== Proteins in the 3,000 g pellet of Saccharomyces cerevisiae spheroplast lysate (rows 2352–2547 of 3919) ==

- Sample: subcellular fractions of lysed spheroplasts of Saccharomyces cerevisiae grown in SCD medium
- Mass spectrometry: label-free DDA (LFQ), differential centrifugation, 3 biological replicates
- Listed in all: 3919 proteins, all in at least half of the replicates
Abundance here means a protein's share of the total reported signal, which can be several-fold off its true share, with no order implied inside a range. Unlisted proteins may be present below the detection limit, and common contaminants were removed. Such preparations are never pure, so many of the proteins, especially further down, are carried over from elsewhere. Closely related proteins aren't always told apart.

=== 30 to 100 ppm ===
gene,name,usual_location
AI1,Putative COX1/OXI3 intron 1 protein,mitochondrion
AIM29,Altered inheritance rate of mitochondria protein 29,cytoplasm
AIM32,Altered inheritance of mitochondria protein 32,
ALG8,"Dolichyl pyrophosphate Glc1Man9GlcNAc2 alpha-1,3-glucosyltransferase",endoplasmic reticulum
APT2,Adenine phosphoribosyltransferase 2,cytoplasm
ARL3,ADP-ribosylation factor-like protein 3,Golgi
AUR1,Inositol phosphorylceramide synthase catalytic subunit AUR1,Golgi
BCH1,Protein BCH1,Golgi
BPL1,Biotin--protein ligase,cytoplasm
BST1,GPI inositol-deacylase,endoplasmic reticulum
CDC24,Cell division control protein 24,
CDC73,Cell division control protein 73,nucleus and nucleoplasm
CHS7,Chitin synthase export chaperone,endoplasmic reticulum
CKB1,Casein kinase II subunit beta,
CKS1,Cyclin-dependent kinases regulatory subunit,
CLP1,mRNA cleavage and polyadenylation factor CLP1,nucleus
CSA1,CDC5 pindle pole body anchor protein 1,nucleus and cytoplasm
CSL4,Exosome complex component CSL4,cytoplasm and nucleus
CSM1,Monopolin complex subunit CSM1,nucleus and nucleolus
CUE5,Ubiquitin-binding protein CUE5,cytoplasm
DET1,Broad-range acid phosphatase DET1,cytoplasm and nucleus
DMA2,E3 ubiquitin-protein ligase DMA2,cytoplasm
DOT6,Transcriptional regulatory protein DOT6,nucleus
DUS1,tRNA-dihydrouridine(16/17) synthase [NAD(P)(+)],
EBS1,Nonsense-mediated mRNA decay factor EBS1,nucleus and chromosome
ELF1,Transcription elongation factor 1,nucleus
ENT2,Epsin-2,cytoplasm and membrane
ENV10,SRP-independent targeting protein 2,endoplasmic reticulum
EOS1,N-glycosylation protein EOS1,endoplasmic reticulum
ESF2,Pre-rRNA-processing protein ESF2,nucleus and nucleolus
FRE6,Ferric reductase transmembrane component 6,vacuole
FUN30,ATP-dependent helicase FUN30,nucleus and chromosome
GCN3,Translation initiation factor eIF2B subunit alpha,cytoplasm and cytosol
GIP3,GLC7-interacting protein 3,cytoplasm and endoplasmic reticulum
GLC8,Protein GLC8,
GPC1,Glycerophosphocholine acyltransferase 1,membrane
GPP2,Glycerol-1-phosphate phosphohydrolase 2,cytoplasm and nucleus
GRE3,NADPH-dependent aldose reductase GRE3,cytoplasm and nucleus
GRH1,GRASP65 homolog protein 1,cytoplasm and Golgi
GRX4,Monothiol glutaredoxin-4,
HEL2,E3 ubiquitin-protein ligase HEL2,cytoplasm
HEM25,Mitochondrial glycine transporter,mitochondrion
HER1,HMG2-induced ER-remodeling protein 1,cytoplasm
HSF1,Heat shock transcription factor,nucleus
IES1,Ino eighty subunit 1,nucleus
IES5,Ino eighty subunit 5,nucleus
INO80,Chromatin-remodeling ATPase INO80,nucleus
KEL1,Kelch repeat-containing protein 1,
KEL3,Kelch repeat-containing protein 3,
KIN4,Serine/threonine-protein kinase KIN4,
LDH1,Lipid droplet hydrolase 1,lipid droplet
LEO1,RNA polymerase-associated protein LEO1,nucleus and nucleoplasm
MCM4,DNA replication licensing factor MCM4,nucleus
MCM5,Minichromosome maintenance protein 5,nucleus
MCM7,DNA replication licensing factor MCM7,cytoplasm and nucleus
MNL1,ER degradation-enhancing alpha-mannosidase-like protein 1,endoplasmic reticulum
MRX4,MIOREX complex component 4,mitochondrion
MRX8,MIOREX complex component 8,mitochondrion
MSC1,Meiotic sister chromatid recombination protein 1,
MSE1,"Glutamate--tRNA ligase, mitochondrial",mitochondrion
MSI1,Histone-binding protein MSI1,cytoplasm and nucleus
MST28/MST27,Multicopy suppressor of SEC21 protein 28,endoplasmic reticulum and Golgi
MTC3,"Maintenance of telomere capping protein 3, mitochondrial",mitochondrion
MTG2,"GTPase MTG2, mitochondrial",mitochondrion
MVP1,Sorting nexin MVP1,cytoplasm and endosome membrane
NGR1,Negative growth regulatory protein NGR1,
OPT1,Oligopeptide transporter 1,cell membrane
ORC4,Origin recognition complex subunit 4,nucleus
PAC10,Prefoldin subunit 3,
PAN6,Pantoate--beta-alanine ligase,cytoplasm and nucleus
PCF11,Protein PCF11,nucleus
PDP3,NuA3 HAT complex component PDP3,nucleus and cytoplasm
PDS5,Sister chromatid cohesion protein PDS5,nucleus
PEP8,Carboxypeptidase Y-deficient protein 8,
PET8,Putative mitochondrial carrier protein PET8,mitochondrion
PEX13,Peroxisomal membrane protein PEX13,peroxisome
PEX3,Peroxisomal biogenesis factor 3,peroxisome
PHO2,Regulatory protein PHO2,nucleus
PKC1,Protein kinase C-like 1,
POL1,DNA polymerase alpha catalytic subunit A,nucleus
POP6,Ribonucleases P/MRP protein subunit POP6,nucleus
PPH22,Serine/threonine-protein phosphatase PP2A-2 catalytic subunit,
PPT1,Serine/threonine-protein phosphatase T,nucleus
PRI2,DNA primase large subunit,
PSP1,Protein PSP1,cytoplasm and mitochondrion
PTR2,Peptide transporter PTR2,membrane
REP1,Partitioning protein REP1,nucleus
REP2,Partitioning protein REP2,nucleus
RGD1,RHO GTPase-activating protein RGD1,cytoplasm
RPC11,DNA-directed RNA polymerase III subunit RPC10,nucleus and nucleolus
RPC34,DNA-directed RNA polymerase III subunit RPC6,nucleus
RPC37,DNA-directed RNA polymerase III subunit RPC5,nucleus
RQC2,Ribosome quality control complex subunit 2,cytoplasm
RRG7,"Required for respiratory growth protein 7, mitochondrial",mitochondrion
RRP17,Ribosomal RNA-processing protein 17,nucleus and nucleolus
RSC1,Chromatin structure-remodeling complex subunit RSC1,nucleus
RTG2,Retrograde regulation protein 2,
RUB1,NEDD8-like protein RUB1,
SAC3,Nuclear mRNA export protein SAC3,nucleus
SAL1,Truncated non-functional calcium-binding mitochondrial carrier SAL1-1,mitochondrion
SAY1,Steryl acetyl hydrolase 1,endoplasmic reticulum
SDS22,Protein phosphatase 1 regulatory subunit SDS22,nucleus
SDS23,Protein SDS23,cytoplasm and nucleus
SDS3,Transcriptional regulatory protein SDS3,nucleus
SEC10,Exocyst complex component SEC10,
SET2,"Histone-lysine N-methyltransferase, H3 lysine-36 specific",nucleus and chromosome
SET3,SET domain-containing protein 3,
SHE9,"Sensitive to high expression protein 9, mitochondrial",mitochondrion
SHP1,UBX domain-containing protein 1,nucleus and cytoplasm
SLP1,Uncharacterized protein SLP1,endoplasmic reticulum
SMD2,Small nuclear ribonucleoprotein Sm D2,nucleus and cytoplasm
SPE2,S-adenosylmethionine decarboxylase proenzyme,
SPT14,Phosphatidylinositol N-acetylglucosaminyltransferase GPI3 subunit,endoplasmic reticulum
SRB4,Mediator of RNA polymerase II transcription subunit 17,nucleus
SRF1,Regulator of phospholipase D SRF1,membrane
STE6,Alpha-factor-transporting ATPase,membrane
STR3,Cystathionine beta-lyase,cytoplasm and nucleus
SUB1,RNA polymerase II transcriptional coactivator SUB1,nucleus
SUV3,"ATP-dependent RNA helicase SUV3, mitochondrial",mitochondrion
SVL3,Styryl dye vacuolar localization protein 3,cytoplasm and bud
TAO3,Cell morphogenesis protein PAG1,
THO2,THO complex subunit 2,nucleus
THP3,Protein THP3,nucleus
TMA16,Translation machinery-associated protein 16,nucleus
TOA2,Transcription initiation factor IIA subunit 2,cytoplasm and nucleus
TOD6,Transcriptional regulatory protein TOD6,cytoplasm and nucleus
TRM2,tRNA (uracil(54)-C(5))-methyltransferase,
TRM44,tRNA (uracil-O(2)-)-methyltransferase,cytoplasm
TRM8,tRNA (guanine-N(7)-)-methyltransferase,nucleus
TRR2,"Thioredoxin reductase 2, mitochondrial",mitochondrion
TTI1,TEL2-interacting protein 1,cytoplasm and nucleus
TY1B-H,Transposon Ty1-H Gag-Pol polyprotein,cytoplasm and nucleus
URB2,Nucleolar pre-ribosomal-associated protein 2,nucleus and nucleolus
VBA1,Vacuolar basic amino acid transporter 1,vacuole
VIP1,Inositol hexakisphosphate and diphosphoinositol-pentakisphosphate kinase,cytoplasm and cytoskeleton
VPS60,Vacuolar protein-sorting-associated protein 60,endosome membrane and vacuole
YBR085C-A,Uncharacterized protein YBR085C-A,cytoplasm and nucleus
YCR023C,Major facilitator superfamily domain-containing protein YCR023C,membrane
YCS4,Condensin complex subunit 1,nucleus and chromosome
YDR222W,SVF1-like protein YDR222W,cytoplasm
YKR018C,IML2-like protein YKR018C,cytoplasm and nucleus
YLR283W,"Uncharacterized protein YLR283W, mitochondrial",mitochondrion
YLR407W,Uncharacterized protein YLR407W,cytoplasm and cell cortex
YMR074C,Uncharacterized protein YMR074C,
YPD1,Phosphorelay intermediate protein YPD1,cytoplasm and nucleus
YTA7,ATPase histone chaperone YTA7,chromosome and centromere

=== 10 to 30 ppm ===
gene,protein_name,usual_location
AFT1,Iron-regulated transcriptional activator AFT1,nucleus
AIM22,Putative lipoate-protein ligase A,
AIM34,"Altered inheritance of mitochondria protein 34, mitochondrial",mitochondrion
APL2,AP-1 complex subunit beta-1,cell membrane and membrane
APL4,AP-1 complex subunit gamma-1,cytoplasm and Golgi
ASF1,Histone chaperone ASF1,nucleus
AXL2,Axial budding pattern protein 2,cell membrane
BZZ1,Protein BZZ1,cytoplasm and cytoskeleton
CDC21,Thymidylate synthase,nucleus
COS9,Protein COS9,membrane
DBF2,Cell cycle protein kinase DBF2,cytoplasm and cytoskeleton
DIG1,Down-regulator of invasive growth 1,nucleus
DPH1,2-(3-amino-3-carboxypropyl)histidine synthase subunit 1,cytoplasm
GCD6,Translation initiation factor eIF2B subunit epsilon,cytoplasm and cytosol
GIM4,Prefoldin subunit 2,cytoplasm
GPI12,N-acetylglucosaminyl-phosphatidylinositol de-N-acetylase,endoplasmic reticulum
HIR3,Histone transcription regulator 3,nucleus and chromosome
HPA3,D-amino-acid N-acetyltransferase HPA3,cytoplasm and nucleus
ISA1,Iron-sulfur assembly protein 1,mitochondrion
MCM1,Pheromone receptor transcription factor,nucleus
MGL2,Monoacylglycerol lipase,
MMR1,Mitochondrial MYO2 receptor-related protein 1,bud tip and bud neck
MSC2,Probable zinc transporter MSC2,endoplasmic reticulum and nucleus
MYO4,Myosin-4,bud
NPA3,GPN-loop GTPase 1,cytoplasm
PET309,Mitochondrial COX1 translation regulator PET309,mitochondrion
RDH54,DNA repair and recombination protein RDH54,nucleus
RPB9,DNA-directed RNA polymerase II subunit RPB9,nucleus and nucleolus
RPL15B,Large ribosomal subunit protein eL15B,cytoplasm
RTT106,Histone chaperone RTT106,nucleus and chromosome
SCW10,Probable family 17 glucosidase SCW10,secreted and cell wall
SKG1,Suppressor of lethality of KEX2 GAS1 double null mutant protein 1,cell membrane and bud membrane
SKI3,Superkiller protein 3,cytoplasm and nucleus
SLM3,Mitochondrial tRNA-specific 2-thiouridylase 1,mitochondrion
SMD1,Small nuclear ribonucleoprotein Sm D1,nucleus and cytoplasm
SNA3,Protein SNA3,membrane and late endosome membrane
THO1,Protein THO1,
TOS7,Uncharacterized membrane protein TOS7,vacuole and cell membrane
UBR1,E3 ubiquitin-protein ligase UBR1,
ULP1,Ubiquitin-like-specific protease 1,
VID27,Vacuolar import and degradation protein 27,cytoplasm
VPS24,Vacuolar protein-sorting-associated protein 24,endosome membrane and endomembrane system
VPS74,Vacuolar protein sorting-associated protein 74,Golgi
YBL028C,UPF0642 protein YBL028C,
YCR051W,Ankyrin repeat-containing protein YCR051W,
YDL206W,Putative cation exchanger YDL206W,membrane
YML018C,Uncharacterized vacuolar membrane protein YML018C,vacuole
YMR124W,Uncharacterized protein YMR124W,
YNL095C,Uncharacterized transporter YNL095C,membrane
YNL193W,Uncharacterized protein YNL193W,